# TCDM_07356 – Uncharacterized protein in Trypanosoma cruzi [V5DAT1]

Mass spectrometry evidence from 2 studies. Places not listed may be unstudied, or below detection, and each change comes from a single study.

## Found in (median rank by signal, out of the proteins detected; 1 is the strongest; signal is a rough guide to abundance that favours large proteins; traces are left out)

cultured cells  rank 2600 of 3700 (1 study)

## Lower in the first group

metacyclic trypomastigotes vs epimastigotes — Trypanosoma cruzi Sylvio X10 metacyclic trypomastigotes purified from culture vs Trypanosoma cruzi Sylvio X10 epimastigotes from axenic culture — 2.5× (n=4)
amastigotes vs epimastigotes — Trypanosoma cruzi Sylvio X10 amastigotes purified from infected H9-C2 cardiomyocyte cultures vs Trypanosoma cruzi Sylvio X10 epimastigotes from axenic culture — 1.5× (n=4)
cell-derived trypomastigotes vs epimastigotes — Trypanosoma cruzi Sylvio X10 cell culture-derived trypomastigotes from infected H9-C2 cardiomyocyte cultures vs Trypanosoma cruzi Sylvio X10 epimastigotes from axenic culture — 1.8× (n=4)